## B23G1.100 (Arylacetonitrilase) in Neurospora crassa

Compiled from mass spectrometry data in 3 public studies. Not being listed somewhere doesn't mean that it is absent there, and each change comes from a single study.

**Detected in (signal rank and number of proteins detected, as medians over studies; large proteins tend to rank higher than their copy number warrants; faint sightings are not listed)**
- cultured cells; #1300 of 3200 (2 studies, 1100 to 1400)
- conidia; #1600 of 3600 (1 study)
- mycelium; #2000 of 3600 (1 study)